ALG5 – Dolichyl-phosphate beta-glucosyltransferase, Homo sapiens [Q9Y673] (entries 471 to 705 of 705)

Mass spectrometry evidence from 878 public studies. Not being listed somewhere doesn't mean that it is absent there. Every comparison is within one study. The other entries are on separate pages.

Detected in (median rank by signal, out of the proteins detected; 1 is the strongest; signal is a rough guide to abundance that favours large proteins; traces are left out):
MOLT-4 cells | #3300 of 5600 (2 studies, 3200 to 3300)
memory T cells | #3300 of 5500 (1 study)
HMC3 cells | #4000 of 8100 (2 studies, 2900 to 5100)
urinary bladder | #3000 of 4600 (1 study)
OCI-AML3 cells | #3200 of 5100 (2 studies, 2600 to 3800)
DKFZ-BT40 cells | #3400 of 5600 (1 study)
K029A cells | #3700 of 6600 (1 study)
acute myeloid leukemia cells | #3000 of 4300 (1 study)
B cells | #3200 of 4900 (2 studies, 1800 to 4500)
A1847 cells | #3000 of 4400 (1 study)
iPSC-derived cardioids | #3100 of 4600 (1 study)
SD-1 cells | #3400 of 5700 (1 study)
nasal epithelium ALI culture (Homo sapiens with Severe acute respiratory syndrome coronavirus 2) | #3000 of 4300 (1 study)
peripheral blood mononuclear cells | #3600 of 6100 (4 studies, 3200 to 4000)
CD34+ hematopoietic stem/progenitor cells | #3800 of 7000 (1 study)
pancreatic neuroendocrine neoplasm | #3800 of 7000 (1 study)
HBEC3-KT cells | #3100 of 4600 (1 study)
iPSC-derived cardiomyocyte differentiation culture | #3000 of 4400 (1 study)
Huh7 xenograft tumor (Homo sapiens with Mus musculus) | #3100 of 4400 (1 study)
iPSC-derived cardiac cells | #3800 of 6800 (1 study)
Flp-In 293 cells | #4100 of 7700 (1 study)
HUVEC-CS cells | #3600 of 5900 (1 study)
perirhinal cortex | #3300 of 4900 (1 study)
MCF7 and T47D cells | #4000 of 7400 (1 study)
MM6 cells | #3600 of 5900 (1 study)
OCI-AML2 cells | #3400 of 5200 (2 studies, 3000 to 3900)
renal proximal tubular epithelial cells | #4100 of 7500 (1 study)
Hep3B2.1-7 cells | #3900 of 6600 (1 study)
intestinal epithelial cell monolayers | #3500 of 5500 (1 study)
1321N1 cells | #5000 of 11000 (1 study)
iPSC-derived dopaminergic neurons | #4500 of 8800 (1 study)
A549-ACE2 cells | #3600 of 5700 (2 studies, 3600 to 3700)
brain | #3600 of 5500 (2 studies, 3000 to 4100)
renal proximal tubular epithelial cells (Homo sapiens with BK polyomavirus) | #4200 of 7500 (1 study)
ovarian clear cell carcinoma cells | #3800 of 6100 (1 study)
UM-UC-3 cells | #3500 of 5200 (1 study)
naive T cells | #3600 of 5400 (1 study)
mesangial cells | #4000 of 6800 (1 study)
A549-ACE2 cells (Homo sapiens with Severe acute respiratory syndrome coronavirus 2) | #3700 of 5700 (3 studies, 3500 to 3900)
MDA-MB-231-LM2 cells | #3600 of 5600 (1 study)
A549-ACE2 cells (Homo sapiens with Severe acute respiratory syndrome-related coronavirus) | #3700 of 5700 (1 study)
skin tumor | #4000 of 6500 (1 study)
embryonic stem cells | #4200 of 7200 (5 studies, 3200 to 4500)
melanoma | #4200 of 7300 (3 studies, 2500 to 4700)
EOL-1 cells | #3800 of 5900 (1 study)
SKOV3-IP1 cells | #4000 of 6300 (1 study)
SEM cells | #4500 of 8100 (1 study)
Kasumi-1 cells | #3900 of 5900 (1 study)
foreskin fibroblasts | #4300 of 7200 (1 study)
iPSC-derived neuronal cells | #4400 of 7600 (1 study)
medulloblastoma | #4500 of 7700 (2 studies, 4100 to 4800)
VCaP cells | #4000 of 6300 (2 studies, 3300 to 4800)
telencephalic organoids | #4100 of 5900 (1 study)
prefrontal cortex | #4900 of 8500 (1 study)
luminal progenitor cells | #4100 of 5800 (1 study)
MDA-MB-468 cells | #4400 of 6700 (3 studies, 3700 to 4900)
Mono-Mac-6 cells | #4200 of 6000 (1 study)
medulloblastoma tumor | #4900 of 8300 (1 study)
midbrain organoids | #4300 of 6300 (1 study)
hESC-derived organoids | #4800 of 7200 (1 study)
OCI-Ly1 cells | #5300 of 7900 (1 study)
MD55A3 cells | #5200 of 7700 (1 study)
NCI-H1975 cells | #5500 of 7900 (1 study)

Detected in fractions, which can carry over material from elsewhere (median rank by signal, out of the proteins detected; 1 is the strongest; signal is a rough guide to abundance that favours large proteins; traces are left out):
SUM159PT cells, lipid droplets | #62 of 620 (1 study)
HEK293T cells, REEP5-positive ER membrane vesicles | #220 of 3700 (1 study)
SHEP21N cells, membranes | #310 of 3200 (1 study)
THP-1 macrophages, lipid droplets | #220 of 1600 (1 study)
lung adenocarcinoma cell lines, membranes | #320 of 2200 (1 study)
Ewing sarcoma xenograft tumors, plasma membrane (Homo sapiens with Mus musculus) | #350 of 1800 (1 study)
myeloma plasma cells, cell surface | #380 of 2000 (1 study)
retinal pigment epithelium, mitochondria-enriched fraction | #600 of 4100 (1 study)
DOK cells, migrasomes | #480 of 2300 (1 study)
plasma cells, cell surface | #620 of 3500 (1 study)
metastatic melanoma tissue, extracellular vesicles | #840 of 6000 (1 study)
AMO-1 cells, cell surface | #600 of 3000 (2 studies, 510 to 690)
glioblastoma cells, mitochondria-associated membranes | #960 of 7500 (1 study)
HEK293 cells, mitochondria | #960 of 6900 (3 studies, 560 to 1200)
L363 cells, cell surface | #640 of 3000 (1 study)
HEK293T cells, SEC61b-positive ER membrane vesicles | #500 of 1700 (1 study)
IMR-5 cells, plasma membrane | #830 of 4500 (1 study)
neuroblastoma xenograft, plasma membrane | #810 of 4300 (1 study)
NGP cells, plasma membrane | #930 of 5500 (1 study)
K562 cells, mitochondria | #740 of 3100 (1 study)
MRC-5 cells, membranes | #700 of 2800 (1 study)
N/TERT keratinocytes, cell surface | #710 of 2800 (1 study)
Caco-2 cells, membranes | #690 of 2600 (1 study)
PNT2 cells, membranes | #750 of 3000 (1 study)
liver, microsomes | #880 of 3800 (1 study)
NB-EBC1 cells, plasma membrane | #1000 of 5000 (1 study)
K562 cells, mitochondria insoluble fraction | #770 of 2700 (1 study)
HEK293T cells, mitochondria | #810 of 2900 (1 study)
NLF cells, plasma membrane | #1000 of 4300 (1 study)
SK-N-AS cells, plasma membrane | #1000 of 4400 (1 study)
SH-SY5Y cells, plasma membrane | #1100 of 4600 (1 study)
myoblasts, membranes | #900 of 3000 (1 study)
SK-N-BE(2)-C cells, plasma membrane | #1200 of 4900 (1 study)
rhabdomyosarcoma cells, membranes | #1100 of 4500 (1 study)
HEK293T cells, extracellular vesicles | #1100 of 4200 (1 study)
HEK293T cells, microsomes | #1400 of 6400 (1 study)
NBL-S cells, plasma membrane | #1300 of 4800 (1 study)
engineered vascular tissue, soluble extract | #2000 of 8100 (1 study)
engineered vascular tissue, ECM-enriched extract (guanidine) | #1900 of 7800 (1 study)
A549 cells, early endosomes (Homo sapiens with Influenza A virus) | #2100 of 7400 (1 study)

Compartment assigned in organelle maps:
endoplasmic reticulum | U2OS cells, Flp-In 293 cells, MRC-5 cells, fibroblasts, HEK293 cells, THP-1 cells, iNeurons, CFBE41o- cells, A549 cells

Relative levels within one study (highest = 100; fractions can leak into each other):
BT-549 cells 100, SK-BR-3 cells 83, HCC1937 cells 75, LCC2 cells 74, down to HCC1569 cells 55
hepatocytes 100, Kupffer cells 42, hepatic stellate cells 39, liver sinusoidal endothelial cells 12
HT-29 cells 100, RKO cells 94, induced pluripotent stem cells 52
HL-60 cells 100, ML-2 cells 46, PL-21 cells 46, MOLM-13 cells 41, down to Mono-Mac-6 cells 10
SK-MEL-3 cells 100, SH-4 cells 57, SK-MEL-1 cells 55, RPMI-7951 cells 45, down to G-361 cells 43
TANOUE cells 100, ALL-PO cells 37, NALL-1 cells 34, HPB-ALL cells 34, down to RPMI-8402 cells 17
TT cells 100, SU.86.86 cells 92, KYSE-270 cells 47, COR-L24 cells 34
PLC/PRF/5 cells 100, HuH-1 cells 67, HepG2 cells 63, Huh7 cells 62, down to HuH-6 cells 43
MCF7 cells 100, SK-MEL-147 cells 83, K562 cells 68, LPS141 cells 62, down to NCI-H1975 cells 15
HPAC cells 100, AsPC-1 cells 32, SW1990 cells 21, PANC-1 cells 15, down to MIA PaCa-2 cells 9
PLC/PRF/5 cells 100, HuH-1 cells 67, HepG2 cells 63, Huh7 cells 62, down to PH5CH-LTm cells 39
NOMO-1 cells 100, K562 cells 53, MOLM-16 cells 39
MCF10A cells 100, BT-549 cells 46, MDA-MB-231 cells 35
fractions of HEK293T cells: REEP5-positive ER membrane vesicles 100, microsomes 10, whole 3
fractions of HEK293T cells: SEC61b-positive ER membrane vesicles 100, microsomes 15, whole 10
fractions of MDA-MB-231 cells: blebbisomes 100, large extracellular vesicles 71, motile vesicles 70, small extracellular vesicles 9

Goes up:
6 Gy irradiation (48 h) vs untreated, in PBRM1 knockout cells [human 1BR3-hTERT immortalized fibroblasts]: 1.4-fold (n=2)
osteogenic induction for 14 days vs growth medium (day 0), mock control cells [human ASC/TERT1 adipose-derived mesenchymal stem cells carrying an empty vector]: 2.8-fold (n=3)
EBV infection (14 days) vs uninfected [primary B cells isolated from human peripheral blood and cultured]: 1.6-fold (n=3)
EBV infection (28 days) vs uninfected [primary B cells isolated from human peripheral blood and cultured]: 1.5-fold (n=3)
adipogenic differentiation (14 days) vs undifferentiated [human bone marrow-derived mesenchymal stromal cells expanded in culture]: 2.2-fold (n=5)
colon tumour vs non-tumour mucosa [extracellular vesicles isolated from the interstitium of human colon tissue]: 1.5-fold (n=10)
colorectal adenocarcinoma vs matched benign colonic mucosa [colorectal adenocarcinoma tissue of colorectal cancer patients vs colonic mucosa of colorectal cancer patients]: 1.6-fold (n=15)
covalent PIN1 inhibitor CL41 vs DMSO [cultured human cells]: 1.3-fold (n=2)
Torin plus ATR inhibitor vs Torin alone [cultured human cells (FamC set)]: 1.3-fold (n=4)
polychromatophilic stage vs late basophilic stage [FACS-sorted erythroid cells from in vitro differentiation of human CD34+ hematopoietic stem and progenitor cells]: 2-fold (n=4)
AAV5 triple transfection (72 h) vs mock transfection [human FreeStyle 293-F (HEK293) suspension cells]: 2.5-fold (n=3)
day 20 of HC3X differentiation vs day 0 undifferentiated [human induced pluripotent stem cells undergoing hepatogenic differentiation]: 3.8-fold (n=4)
PSTK knockout vs wild type [human HT-1080 cells]: 1.6-fold (n=5)
Inflachromene (5 days) vs untreated [proliferative early-passage human IMR90 lung fibroblasts]: 1.8-fold (n=3)
induced hepatocytes vs iPSCs, both control [induced hepatocytes differentiated from human iPSCs in culture vs human induced pluripotent stem cells]: 1.5-fold (n=5)
day 14 of neuronal induction vs undifferentiated iPSCs [human iPSC-derived cells carrying doxycycline-inducible NGN2, cultured feeder-free]: 1.6-fold (n=3)
JC polyomavirus infection (day 14) vs mock infection [small extracellular vesicles from the supernatant of human iPSC-derived astrocytes]: 1.5-fold (n=4)
iPSC-derived endothelial cells (day 21) vs undifferentiated iPSCs [human iPSC-derived endothelial cells vs human induced pluripotent stem cells]: 2.1-fold (n=3)
day 17 of differentiation vs day 0 [human induced pluripotent stem cells differentiated into keratinocytes in culture]: 1.9-fold (n=5)
day 7 of neuronal differentiation vs undifferentiated iPSCs [human KOLF2.1J iPSCs differentiated into neurons in culture]: 1.7-fold (n=5)
day 10 of neuronal differentiation vs undifferentiated iPSCs [human KOLF2.1J iPSCs differentiated into neurons in culture]: 1.6-fold (n=5)
day 14 of neuronal differentiation vs undifferentiated iPSCs [human KOLF2.1J iPSCs differentiated into neurons in culture]: 1.5-fold (n=5)
day 5 vs day 0 of doxycycline-induced NGN3 differentiation [human NGN3-inducible iPSC-derived neurons (NGN3m line) differentiated in culture]: 1.7-fold (n=3)
day 4 of differentiation vs day 0 iPSCs [human Ff-I01 iPSCs differentiated into hepatocyte-like cells in 2D culture]: 3.6-fold (n=2)
day 7 of differentiation vs day 0 iPSCs [human Ff-I01 iPSCs differentiated into hepatocyte-like cells in 2D culture]: 4.8-fold (n=3)
day 9 of differentiation vs day 0 iPSCs [human Ff-I01 iPSCs differentiated into hepatocyte-like cells in 2D culture]: 3.9-fold (n=3)
day 11 of differentiation vs day 0 iPSCs [human Ff-I01 iPSCs differentiated into hepatocyte-like cells in 2D culture]: 3.8-fold (n=3); this study has 3 more such comparisons
CTL019 CAR-T cells (3 days) vs no CAR-T cells, non-targeting control [human JeKo-1 mantle cell lymphoma cells with CRISPR activation]: 1.6-fold (n=3)
activation for 18 h vs unstimulated [human Jurkat T cells]: 1.7-fold (n=3)
differentiation day 3 (72 h) vs proliferating myoblasts (day -1) [immortalized human KM155C25 skeletal muscle satellite cells]: 1.4-fold (n=3)
differentiation day 4 (96 h) vs proliferating myoblasts (day -1) [immortalized human KM155C25 skeletal muscle satellite cells]: 1.5-fold (n=3)
hepatocellular carcinoma vs intrahepatic cholangiocarcinoma on normal liver [fresh-frozen tumour tissue from patients with liver or bile duct cancers]: 2.2-fold (n=6)
MALAT1 knockdown vs negative control [human LM3 hepatocellular carcinoma cells]: quantified only in MALAT1 knockdown (n=3)
compound T (48 h) vs DMSO [human LNCaP cells]: 1.5-fold (n=3)
radioresistant OE33R vs parental radiosensitive OE33P [human OE33 oesophageal adenocarcinoma cells]: 1.5-fold (n=4)
PRLX-93936 (500 nM, 10 h) vs DMSO [human PANC-1 pancreatic cancer cells]: 1.6-fold (n=3)
JWJ-01-306 (5 days) vs DMSO [human pancreatic ductal adenocarcinoma cells]: 1.5-fold (n=3)
sotorasib plus JWJ-01-306 vs sotorasib alone (5 days) [human pancreatic ductal adenocarcinoma cells]: 1.6-fold (n=3)
day 59 duct-like organoids vs day 13 pancreatic progenitors [pancreatic cells differentiated in vitro from human embryonic stem cell line HUES8]: 2.3-fold (n=3)
500 nM brequinar (7 days) vs DMSO [human PaTu-8902 pancreatic cancer cells]: 1.5-fold (n=3)
5 uM brequinar (7 days) vs DMSO [human PaTu-8902 pancreatic cancer cells]: 1.7-fold (n=3)
DOT1L inhibitor plus EZH2 inhibitor vs DMSO [human SU-DHL-6 diffuse large B cell lymphoma cells]: 2.9-fold (n=4)
FB23-2 (8 µM, 24 h) vs DMSO [patient-derived SU-DIPGXIII diffuse midline glioma cells]: 1.7-fold (n=3)
PMA-differentiated M0 macrophages vs undifferentiated THP-1 monocytes [PMA-differentiated human THP-1 macrophages vs human THP-1 cells]: 1.6-fold (n=3)
DON plus prostratin vs untreated [human U1 promonocytic cells latently infected with HIV-1]: 1.4-fold (n=3)
DON vs untreated [human U937 promonocytic cells]: 1.5-fold (n=3)
DON plus prostratin vs untreated [human U937 promonocytic cells]: 1.6-fold (n=3)

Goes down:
22Rv1 prostate cancer cells vs benign RWPE-1 cells, both in MEM [human 22Rv1 prostate cancer cells vs human RWPE-1 benign prostate epithelial cells]: 1.5-fold (n=3)
gemcitabine (20 nM, 24 h) vs untreated [human A375 melanoma cells]: 1.6-fold (n=3)
dexamethasone (1 µM, 48 h) vs untreated [human A549 lung adenocarcinoma cells]: 2.2-fold (n=4)
7 days storage vs immediate processing, citrate tube [large extracellular vesicles isolated from blood plasma of healthy adults]: quantified only in Citrate 0 d (n=3)
BT-549 triple-negative breast cancer cells vs non-tumorigenic MCF-10A cells [human BT-549 breast cancer cells vs human MCF-10A breast epithelial cells]: 2.1-fold (n=9)
tazemetostat vs DMSO, wild-type HIV-1 infection [human CD4+ T cells infected in vitro with wild-type HIV-1]: 2.2-fold (n=6)
Torin vs DMSO [cultured human cells (FamC set)]: 1.4-fold (n=4)
orthochromatic stage vs polychromatophilic stage [FACS-sorted erythroid cells from in vitro differentiation of human CD34+ hematopoietic stem and progenitor cells]: 3.4-fold (n=4)
neoplastic parenchyma vs histologically healthy acinar parenchyma [microdissected parenchymal regions of pancreas from pancreatic ductal adenocarcinoma patients]: 3.5-fold (n=9)
invasive carcinoma vs FOXJ1-negative epithelium [laser-microdissected epithelial cells from human fallopian tube lesions and high-grade serous carcinoma]: 1.8-fold (n=6)
HNF4A DNA-binding domain deletion vs wild type, at day 9 [hepatic progenitor cells (day 9 of differentiation) derived from human embryonic stem cells]: 1.5-fold (n=4)
25 µM mitragynine (24 h) vs DMSO vehicle [human HT-29 colorectal adenocarcinoma cells]: 1.9-fold (n=5)
50 µM mitragynine (24 h) vs DMSO vehicle [human HT-29 colorectal adenocarcinoma cells]: 1.6-fold (n=5)
FAM134C-GFP rescue vs double knockout without rescue [human H9 embryonic stem cell-derived induced neurons at day 12 of differentiation]: 1.3-fold (n=3)
iPSC 201B7 vs parental dermal fibroblasts [human induced pluripotent stem cells 201B7 vs human dermal fibroblasts HDF1388 in culture]: 2.2-fold (n=3)
IFNγ plus LPS vs IL-4 (48 h) [macrophages differentiated from human induced pluripotent stem cells]: 1.6-fold (n=3)
PMA vs untreated, in SNORD98-inactivated cells [human K562 cells with SNORD98 gene inactivated]: quantified only in SNORD98 KO untreated (n=4)
hepatocellular carcinoma tumor vs adjacent non-tumor tissue [liver tissue from patients with hepatocellular carcinoma]: 1.8-fold (n=124)
hepatocellular carcinoma tumor vs matched adjacent non-tumor tissue [liver tissue of hepatocellular carcinoma patients]: 1.8-fold (n=8)
lymphocyte-rich hepatocellular carcinoma vs adjacent normal tissue [formalin-fixed paraffin-embedded liver tissue from patients with hepatocellular carcinoma]: 1.5-fold (n=13)
LNCaP prostate cancer cells vs benign RWPE-1 cells, both in MEM [human LNCaP prostate cancer cells vs human RWPE-1 benign prostate epithelial cells]: 1.6-fold (n=3)
MDA-MB-231 triple-negative breast cancer cells vs non-tumorigenic MCF-10A cells [human MDA-MB-231 breast cancer cells vs human MCF-10A breast epithelial cells]: 2.8-fold (n=9)
acinar cell carcinoma vs normal [formalin-fixed paraffin-embedded pancreas tissue from people]: 5.2-fold (n=9)
pancreatoblastoma vs normal [formalin-fixed paraffin-embedded pancreas tissue from people]: 8-fold (n=9)
pancreatic ductal adenocarcinoma vs normal [formalin-fixed paraffin-embedded pancreas tissue from people]: 8.8-fold (n=9)
PC3 prostate cancer cells vs benign RWPE-1 cells, both in MEM [human PC3 prostate cancer cells vs human RWPE-1 benign prostate epithelial cells]: 2.1-fold (n=3)
day 3 vs day 0 of neuronal induction, 2D culture [human ReNcell neural stem cells differentiated into neurons]: 1.8-fold (n=2)
day 8 vs day 0 of neuronal induction, 2D culture [human ReNcell neural stem cells differentiated into neurons]: 1.6-fold (n=2)
day 18 vs day 0 of neuronal induction, 2D culture [human ReNcell neural stem cells differentiated into neurons]: 1.5-fold (n=2)
day 18 vs day 0 of neuronal induction, 3D culture [human ReNcell neural stem cells differentiated into neurons]: 1.4-fold (n=2)
MZ1-resistant vs parental [human SUM159 breast cancer cells]: 2.5-fold (n=4)
H2O2 (60 min) vs untreated [chromatin fraction of human U2OS cells]: quantified only in untreated (n=4)

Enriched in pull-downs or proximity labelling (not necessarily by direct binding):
BirA*-GR pull-down vs BirA* alone, both with dexamethasone [BioID streptavidin pull-downs of BirA*-GR from human Flp-In T-REx 293 cells vs streptavidin pull-downs of BirA* control from human Flp-In T-REx 293 cells]: quantified only in GR Dex (n=2)
BirA*-GR pull-down vs BirA* alone, both vehicle-treated [BioID streptavidin pull-downs of BirA*-GR from human Flp-In T-REx 293 cells vs streptavidin pull-downs of BirA* control from human Flp-In T-REx 293 cells]: quantified only in GR vehicle (n=2)
GFP-METTL9 pull-down vs GFP alone [GFP-Trap pull-downs from human HEK-293 T-REx Flp-In cells]: 3.4-fold (n=3)
SLC6A8 wild-type pull-down vs GFP alone [Strep-Tactin pull-downs from human HEK293 Jump-In cells expressing Strep-HA tagged bait]: quantified only in SLC6A8 WT (n=2)
PLD3-FLAG pull-down vs untagged PLD3 control [anti-FLAG pull-downs from human HEK293T cells co-expressing PLD3 and FICD]: quantified only in PLD3-FLAG bait (n=3)
FICD-FLAG pull-down vs untagged FICD control [anti-FLAG pull-downs from human HEK293T cells co-expressing FICD and PLD3]: quantified only in FICD-FLAG bait (n=3)
APEX2-lamin A fusion vs free APEX2 [streptavidin pull-downs of biotinylated proteins from live human HEK293T cells expressing APEX2 constructs]: 2.1-fold (n=4)
ER-tag anti-HA IP vs control-tag IP [human HEK293T cells expressing EMC3-mScarlet epitope-tag constructs]: 59-fold (n=3)
His-VHHp62 pull-down vs beads without VHHp62 [anti-His magnetic bead pull-downs from lysates of human Huh7 cells]: 2.1-fold (n=3)
mEGFP-SEC22B pull-down vs mEGFP alone pull-down [GFP-Trap pull-downs from lentivirally transduced human HUVECs]: 8.1-fold (n=3)
StcE E447D pull-down vs unenriched lysate [StcE E447D mucin pull-downs from human K562 leukemia cell lysate vs human K562 leukemia cell lysate]: 6.8-fold (n=3)
673A-Ald probe pull-down vs DMSO no-probe control [streptavidin pull-downs from human cells with doxycycline-induced NRAS Q61R expression after 14 days of senescence induction]: 4.9-fold (n=4)
OB-b3 probe (1 µM) vs null probe (20 µM) [biotin-azide Neutravidin pull-downs of photo-crosslinked probe-labelled proteins from human SJSA-1 cells]: quantified only in OB-b3 probe (n=4)
OP-1 probe (10 µM) vs null probe (20 µM) [biotin-azide Neutravidin pull-downs of photo-crosslinked probe-labelled proteins from human SJSA-1 cells]: quantified only in OP-1 probe (n=4)
PP-2 probe (5 µM) vs null probe (20 µM) [biotin-azide Neutravidin pull-downs of photo-crosslinked probe-labelled proteins from human SJSA-1 cells]: quantified only in PP-2 probe (n=4)
probe PP-2 vs parent compound without probe [biotin-neutravidin enrichments of photo-crosslinked, clicked proteins from human SJSA-1 osteosarcoma cells]: quantified only in probe (n=4)

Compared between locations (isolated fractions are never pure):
blood outgrowth endothelial cells vs umbilical vein endothelial cells, both untreated [Homo sapiens]: 1.6-fold higher (n=3)
membrane/organelle fraction vs cytosol, resting cells [Homo sapiens CD4+ T cells]: 6-fold higher (n=3)
isolated cerebral vessels vs bulk cortical tissue [cortical brain tissue of healthy adult humans]: 5.4-fold higher (n=4)
cultured fibroblasts vs cultured keratinocytes [Homo sapiens]: 2.6-fold lower (n=5)
FOXJ1-positive vs FOXJ1-negative epithelium [laser-microdissected epithelial cells from human fallopian tube lesions and high-grade serous carcinoma]: 1.8-fold lower (n=25)
fibroblasts vs embryonic stem cells [Homo sapiens]: 2-fold higher (n=3)
foreskin fibroblasts vs H9 embryonic stem cells [Homo sapiens]: 1.4-fold higher (n=3)
foreskin fibroblasts vs HS980 embryonic stem cells [Homo sapiens]: 1.4-fold higher (n=3)
microsomes vs cell lysate [human HEK293T cells expressing cleavable epitope-tagged REEP5]: 3-fold higher (n=3)
microsomes vs cell lysate [human HEK293T cells expressing cleavable epitope-tagged SEC61b]: 1.5-fold higher (n=3)
hepatic stellate cells vs hepatocytes [Homo sapiens]: 2.4-fold lower (n=3)
HT-29 cells vs iPSCs [Homo sapiens]: 1.9-fold higher (n=3)
liver sinusoidal endothelial cells vs hepatocytes [Homo sapiens]: 8.2-fold lower (n=3)
MoVes vs small EVs [extracellular vesicles from human MDA-MB-231 breast cancer cells]: 8.1-fold higher (n=3)
islets vs exocrine tissue, non-pregnant [Homo sapiens]: 3.4-fold lower (n=6)
RKO cells vs iPSCs [Homo sapiens]: 1.8-fold higher (n=3)

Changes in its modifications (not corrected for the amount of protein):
S62 phosphorylation (Q9Y673): 10% serum (10 min) vs untreated [human DLD-1 cells]: 55-fold lower (n=4)
S62 phosphorylation (Q9Y673): 10% serum (10 min) vs untreated [human HaCaT cells]: 30-fold lower (n=4)
S62 phosphorylation (Q9Y673): DYRK1A(WT)-SFB overexpression vs parental [human RPE-1 retinal pigment epithelial cells]: 1.3-fold lower (n=4)
T64 phosphorylation (Q9Y673): 10% serum (10 min) vs untreated [human cardiac myocytes (HCM) in culture]: 21-fold lower (n=4)